## Protein content of whole adult Daphnia magna raised without microplastics (1 to 193 of 2327)

Whole water fleas (Daphnia magna), a freshwater crustacean widely used in ecotoxicology, were homogenised and their proteins identified by label-free mass spectrometry. These animals were the unexposed controls of a chronic polystyrene microplastic feeding experiment kept under standardized culture conditions.

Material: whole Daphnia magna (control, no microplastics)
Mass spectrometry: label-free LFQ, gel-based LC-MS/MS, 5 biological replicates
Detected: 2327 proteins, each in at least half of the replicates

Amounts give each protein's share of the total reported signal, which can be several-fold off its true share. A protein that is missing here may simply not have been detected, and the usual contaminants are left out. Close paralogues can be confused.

| Rank | Gene or accession | Protein | Share (%) |
| --- | --- | --- | --- |
| 1 | dmagvtg1 | Vitellogenin fused with superoxide dismutase | 17 |
| 2 | A0A0P5N6Z6 | Putative Vitellogenin-1 | 4.2 |
| 3 | actin | Actin | 4 |
| 4 | APZ42_024143 | Myosin heavy chain | 4 |
| 5 | A0A0P5UQ93 | Copper-zinc cu-zn superoxide dismutase | 3.3 |
| 6 | APZ42_030366 | Vitellogenin domain-containing protein | 2.9 |
| 7 | APZ42_030615 | Apolipophorins | 2.3 |
| 8 | dmagvtg2 | Vitellogenin fused with superoxide dismutase | 2 |
| 9 | APZ42_007869 | Vitellogenin domain-containing protein | 1.5 |
| 10 | dmag-Hb1 | 2-domain hemoglobin | 1.2 |
| 11 | A0A0P5P9A6 | Putative Vitellogenin-1 | 1.1 |
| 12 | APZ42_025173 | Paramyosin | 0.97 |
| 13 | A0A0P5F1U3 | Uncharacterized protein | 0.96 |
| 14 | A0A0A7CK57 | Arginine kinase | 0.92 |
| 15 | APZ42_027626 | Ig-like domain-containing protein | 0.85 |
| 16 | APZ42_001605 | Uncharacterized protein | 0.81 |
| 17 | APZ42_022446 | Tubulin beta chain | 0.8 |
| 18 | A0A0P5T3L7 | ATP synthase subunit beta | 0.78 |
| 19 | APZ42_022504 | Di-domain hemoglobin | 0.77 |
| 20 | APZ42_019515 | Cytoplasmatic actin | 0.66 |
| 21 | OUZ56_014219 | Fructose-bisphosphate aldolase | 0.63 |
| 22 | A0A0P5VYZ6 | Protein disulfide-isomerase | 0.61 |
| 23 | APZ42_015879 | Elongation factor 1-alpha | 0.6 |
| 24 | Dhb1 | 2-domain hemoglobin | 0.6 |
| 25 | A0A0P5HZW5 | Filamin-A | 0.59 |
| 26 | A0A0P5FJN0 | Actin, alpha skeletal muscle | 0.56 |
| 27 | A0A0P5GZN2 | Myosin light chain kinase | 0.54 |
| 28 | A0A0P5I692 | Tubulin alpha chain | 0.49 |
| 29 | APZ42_007246 | VWFD domain-containing protein | 0.48 |
| 30 | A0A0P5EH43 | Heat shock 70 kDa protein cognate | 0.46 |
| 31 | APZ42_033978 | VWFD domain-containing protein | 0.45 |
| 32 | A0A0P5HIH4 | Glyceraldehyde-3-phosphate dehydrogenase | 0.43 |
| 33 | APZ42_020211 | HEAT shock protein 83 | 0.42 |
| 34 | APZ42_010249 | Vitellogenin domain-containing protein | 0.41 |
| 35 | A0A0N8BF35 | Mpa13 allergen | 0.39 |
| 36 | A0A0P6BYT5 | Fatty acid-binding protein, brain | 0.39 |
| 37 | APZ42_034044 | Vitellogenin fused with superoxide dismutase | 0.38 |
| 38 | A0A0P5QRW4 | Putative Vitellogenin-1 | 0.37 |
| 39 | A0A0N8DWB4 | Tropomyosin alpha-1 chain | 0.37 |
| 40 | A0A0P5E9D7 | Alpha-actinin-1 | 0.37 |
| 41 | APZ42_022522 | Globin domain-containing protein | 0.36 |
| 42 | APZ42_030246 | ATP synthase subunit alpha | 0.33 |
| 43 | A0A0P5ZD26 | Spectrin alpha chain, non-erythrocytic | 0.28 |
| 44 | APZ42_011061 | Myosin essential light chain | 0.28 |
| 45 | A0A0P5CXY1 | Alpha-enolase | 0.27 |
| 46 | EOG090X00V6 | Calcium-transporting ATPase | 0.26 |
| 47 | APZ42_012792 | Gelsolin | 0.25 |
| 48 | APZ42_020149 | Calreticulin | 0.25 |
| 49 | A0A0P5SA43 | Cysteine and glycine-rich protein | 0.24 |
| 50 | APZ42_015977 | Cellobiohydrolase CHBI | 0.22 |
| 51 | A0A0P5NA19 | Voltage-dependent anion-selective channel protein | 0.22 |
| 52 | APZ42_018064 | Cofilin/actin-depolymerizing factor | 0.21 |
| 53 | A0A0N8E4L5 | Alpha-1,4 glucan phosphorylase | 0.21 |
| 54 | APZ42_028913 | Dodeca-satellite-binding protein 1 | 0.21 |
| 55 | APZ42_020907 | Isocitrate dehydrogenase | 0.2 |
| 56 | APZ42_034372 | Neprilysin | 0.2 |
| 57 | APZ42_028774 | Staphylococcal nuclease domain-containing protein | 0.19 |
| 58 | A0A0P6FBB4 | Glutamate dehydrogenase, mitochondrial | 0.19 |
| 59 | A0A0P5GS35 | Chymotrypsin elastase family member 2A | 0.19 |
| 60 | A0A0P5IY09 | Myosin heavy chain, non-muscle | 0.18 |
| 61 | A0A0P5SXC3 | Heat shock 70 kDa protein cognate | 0.18 |
| 62 | A0A0P5EDC4 | 40S ribosomal protein S8 | 0.18 |
| 63 | A0A0P5UG87 | Guanine nucleotide-binding protein subunit beta-2 1 | 0.18 |
| 64 | A0A0N7ZR52 | Boundary element associated factor | 0.18 |
| 65 | EOG090X0822 | EOG090X0822 | 0.18 |
| 66 | A0A0P5IKX9 | Mucin 5AC, oligomeric mucus/gel-forming | 0.18 |
| 67 | APZ42_029275 | V-type proton ATPase catalytic subunit A | 0.17 |
| 68 | APZ42_016539 | ADP/ATP translocase 3 | 0.17 |
| 69 | APZ42_033506 | Transgelin | 0.17 |
| 70 | A0A0P6GCV1 | Mpa13 allergen | 0.17 |
| 71 | A0A0N8BDE4 | 60 kDa heat shock protein, mitochondrial | 0.16 |
| 72 | A0A0P5KL87 | Triosephosphate isomerase | 0.16 |
| 73 | APZ42_023887 | Histone H4 | 0.16 |
| 74 | APZ42_014695 | 60S ribosomal protein L7a | 0.16 |
| 75 | OUZ56_030136 | Chymotrypsin BI | 0.15 |
| 76 | A0A0P4ZTM7 | Aconitate hydratase, mitochondrial | 0.15 |
| 77 | APZ42_014427 | Tissue factor pathway inhibitor | 0.15 |
| 78 | A0A0P5UIC5 | Tropomyosin alpha-1 chain | 0.15 |
| 79 | APZ42_025063 | 14-3-3 protein zeta/delta | 0.15 |
| 80 | A0A0P5KK10 | Pyruvate dehydrogenase [acetyl-transferring]-phosphatase 1, mitochondrial | 0.14 |
| 81 | APZ42_016041 | Peptidyl-prolyl cis-trans isomerase | 0.14 |
| 82 | APZ42_019355 | Glycoprotein 93 | 0.14 |
| 83 | APZ42_032685 | Gram-negative bacteria-binding protein | 0.14 |
| 84 | A0A0N8AHI7 | Heat shock 70 kDa protein cognate | 0.14 |
| 85 | A0A0P5C5W3 | Spectrin beta chain | 0.14 |
| 86 | APZ42_030946 | Pyruvate kinase | 0.14 |
| 87 | APZ42_011665 | 60S ribosomal protein L7 | 0.13 |
| 88 | A0A0N8E9V4 | 40S ribosomal protein S14 | 0.13 |
| 89 | APZ42_022726 | Transketolase protein 2 | 0.13 |
| 90 | APZ42_013387 | Adenosylhomocysteinase | 0.13 |
| 91 | A0A0P5E1H2 | 40S ribosomal protein S3 | 0.13 |
| 92 | APZ42_032261 | Nucleoside diphosphate kinase | 0.13 |
| 93 | C8CCN2 | Catalase | 0.12 |
| 94 | APZ42_027182 | Tissue factor pathway inhibitor | 0.12 |
| 95 | APZ42_034075 | Transitional endoplasmic reticulum ATPase TER94 | 0.12 |
| 96 | APZ42_018911 | Clathrin heavy chain | 0.12 |
| 97 | A0A0P5TEX2 | Tubulin alpha chain | 0.12 |
| 98 | OUZ56_026798 | Eukaryotic initiation factor 4A-II | 0.12 |
| 99 | A0A0P6FDP9 | Copper-zinc cu-zn superoxide dismutase | 0.12 |
| 100 | APZ42_030435 | 60S ribosomal protein L14 | 0.12 |
| 101 | A0A0P5NPJ2 | Laminin subunit alpha-3 | 0.11 |
| 102 | EOG090X0615 | 40S ribosomal protein S4 | 0.11 |
| 103 | A0A0P5Z152 | 60S ribosomal protein L27 | 0.11 |
| 104 | APZ42_019517 | Vacuolar proton pump subunit B | 0.11 |
| 105 | A0A0P6GY89 | Ribosomal protein | 0.11 |
| 106 | EOG090X09YS | 60S ribosomal protein L5 | 0.1 |
| 107 | APZ42_002346 | Uncharacterized protein | 0.1 |
| 108 | APZ42_026803 | Mitochondrial-processing peptidase subunit beta | 0.1 |
| 109 | A0A0P5TB26 | 40S ribosomal protein S3a | 0.1 |
| 110 | APZ42_017911 | 60S acidic ribosomal protein P0 | 0.1 |
| 111 | A0A0N8BDW3 | Heat shock 70 kDa protein cognate | 0.099 |
| 112 | A0A164LQG6 | Four and a half LIM domains protein | 0.099 |
| 113 | A0A0P5G5P0 | Chymotrypsin BI | 0.097 |
| 114 | APZ42_024487 | Translationally-controlled tumor protein | 0.096 |
| 115 | APZ42_022724 | 40S ribosomal protein S13 | 0.096 |
| 116 | APZ42_017126 | Clip-domain serine protease | 0.095 |
| 117 | APZ42_020699 | Aldehyde dehydrogenase family 8 member A1 | 0.094 |
| 118 | EOG090X0JV9 | Small ribosomal subunit protein uS13 | 0.094 |
| 119 | A0A0P5SX86 | 60S ribosomal protein L6 | 0.093 |
| 120 | APZ42_028620 | Phosphate carrier protein, mitochondrial | 0.093 |
| 121 | APZ42_015493 | 60S ribosomal protein L13 | 0.091 |
| 122 | APZ42_033287 | Uncharacterized protein | 0.091 |
| 123 | A0A0P5M683 | Uncharacterized protein | 0.09 |
| 124 | APZ42_013650 | Inorganic pyrophosphatase/nucleosome remodeling factor subunit NURF38 | 0.09 |
| 125 | APZ42_020866 | 10-formyltetrahydrofolate dehydrogenase | 0.09 |
| 126 | APZ42_011124 | Myelin P2 protein | 0.088 |
| 127 | APZ42_020734 | Cct5-prov protein | 0.088 |
| 128 | APZ42_020909 | NAD(P) transhydrogenase, mitochondrial | 0.088 |
| 129 | EOG090X0438 | Protein disulfide-isomerase | 0.088 |
| 130 | APZ42_023701 | Uncharacterized protein | 0.087 |
| 131 | A0A0P5AKY1 | 60S ribosomal protein L23a | 0.087 |
| 132 | APZ42_033282 | 60S ribosomal protein L30 | 0.087 |
| 133 | A0A0N8A5S5 | Heme-binding protein 2 | 0.085 |
| 134 | APZ42_014451 | Glutathione S-transferase | 0.084 |
| 135 | APZ42_033465 | Cathepsin L | 0.084 |
| 136 | A0A0P5TKM7 | Di-domain hemoglobin | 0.083 |
| 137 | A0A0P5RF70 | Peroxisomal multifunctional enzyme type | 0.083 |
| 138 | APZ42_016912 | Lipocln_cytosolic_FA-bd_dom domain-containing protein | 0.083 |
| 139 | A0A0P5BEA9 | Tubulin beta chain | 0.082 |
| 140 | APZ42_029533 | 60S ribosomal L22 1-like protein | 0.082 |
| 141 | A0A0P5J5X1 | Bm8 interacting protein 2d-4 | 0.082 |
| 142 | A0A0P5TTR4 | 14-3-3 protein epsilon | 0.082 |
| 143 | APZ42_012835 | T-complex protein 1 subunit beta | 0.08 |
| 144 | APZ42_016289 | Malate dehydrogenase | 0.079 |
| 145 | APZ42_024490 | Cytochrome b-c1 complex subunit 2, mitochondrial | 0.079 |
| 146 | A0A0P6CYU8 | Putative Copper-zinc cu-zn superoxide dismutase | 0.079 |
| 147 | A0A0P6FCW6 | Elongation factor 1-delta | 0.079 |
| 148 | A0A0P5HZR2 | Cytochrome c oxidase subunit | 0.079 |
| 149 | A0A0P5SYP9 | Aspartate aminotransferase | 0.077 |
| 150 | APZ42_026487 | Polyadenylate-binding protein | 0.077 |
| 151 | APZ42_028279 | Laminin subunit beta-1 | 0.076 |
| 152 | A0A0P4Y8W6 | ATP synthase subunit b, mitochondrial | 0.075 |
| 153 | A0A0P5ZI47 | 60S ribosomal protein L3 | 0.075 |
| 154 | APZ42_027031 | Vitellogenin-1 | 0.074 |
| 155 | A0A0P5LPJ2 | Pyruvate carboxylase, mitochondrial | 0.074 |
| 156 | APZ42_019106 | Putative Basement membrane-specific heparan sulfate proteoglycan core protein | 0.074 |
| 157 | APZ42_030836 | 40S ribosomal protein S11 | 0.074 |
| 158 | APZ42_018873 | Ribosomal protein L15 | 0.072 |
| 159 | APZ42_023888 | Histone H2B | 0.072 |
| 160 | APZ42_033595 | Ubiquitin modifier-activating enzyme 1 | 0.072 |
| 161 | APZ42_026847 | 60S ribosomal protein L18a | 0.07 |
| 162 | A0A0P5KY86 | Glucose-6-phosphate isomerase | 0.07 |
| 163 | APZ42_013303 | Phosphoglycerate kinase | 0.07 |
| 164 | APZ42_032855 | L-lactate dehydrogenase | 0.069 |
| 165 | EOG090X0I21 | 40S ribosomal protein S15a | 0.069 |
| 166 | A0A0P4WUC2 | 40S ribosomal protein S6 | 0.069 |
| 167 | A0A0P6FMJ4 | Laminin subunit gamma-3 | 0.068 |
| 168 | APZ42_028163 | Carbonyl reductase (NADPH) | 0.068 |
| 169 | APZ42_025965 | 60S ribosomal protein L11 | 0.068 |
| 170 | A0A0P5ETE2 | Malic enzyme | 0.068 |
| 171 | APZ42_017957 | Dolichyl-diphosphooligosaccharide--protein glycosyltransferase subunit 2 | 0.066 |
| 172 | A0A0P5K9T3 | 60S ribosomal protein L21 | 0.066 |
| 173 | A0A0P5R1N0 | Rab GDP dissociation inhibitor | 0.066 |
| 174 | A0A0N7ZJ53 | 2-oxoglutarate dehydrogenase, mitochondrial | 0.065 |
| 175 | A0A0P5C7L8 | Sodium/potassium-transporting ATPase subunit alpha | 0.065 |
| 176 | A0A0P5NU76 | T-complex protein 1 subunit theta | 0.065 |
| 177 | APZ42_030703 | Retinal dehydrogenase 1 | 0.065 |
| 178 | A0A0N8EBC7 | Heat shock 70 kDa protein 4L | 0.065 |
| 179 | A0A0P5PFK7 | Methylmalonate-semialdehyde dehydrogenase [acylating], mitochondrial | 0.064 |
| 180 | APZ42_023861 | Non-specific lipid-transfer protein | 0.064 |
| 181 | APZ42_015072 | Troponin T | 0.063 |
| 182 | APZ42_001606 | Uncharacterized protein | 0.063 |
| 183 | APZ42_032630 | 40S ribosomal protein S25 | 0.063 |
| 184 | APZ42_011144 | Trifunctional enzyme subunit alpha | 0.063 |
| 185 | A0A0P5M210 | PDZ and LIM domain protein Zasp | 0.062 |
| 186 | A0A0P5TAX9 | Endoglucanase | 0.061 |
| 187 | APZ42_024849 | Peptidylprolyl isomerase | 0.061 |
| 188 | APZ42_019142 | Histone H2A | 0.061 |
| 189 | A0A0P5T1B1 | Succinate dehydrogenase [ubiquinone] flavoprotein subunit, mitochondrial | 0.06 |
| 190 | APZ42_011246 | Cuticular protein | 0.06 |
| 191 | A0A0P5R3S8 | Down syndrome cell adhesion molecule | 0.06 |
| 192 | APZ42_026439 | Muscle M-line assembly protein unc-89 | 0.059 |
| 193 | APZ42_032178 | Fasciclin-1 fasciclin i fas i fcn-like protein | 0.058 |

Vitellogenins, several of them fused to a copper-zinc superoxide dismutase domain, lead the list, as expected for reproducing females that load yolk into their eggs. Muscle proteins (actin, myosin heavy chain, paramyosin, tropomyosin, arginine kinase) and the two-domain hemoglobins that give Daphnia its oxygen-carrying capacity are also prominent. Because whole animals were analysed, the list mixes muscle, gut, cuticle and eggs or embryos in the brood chamber.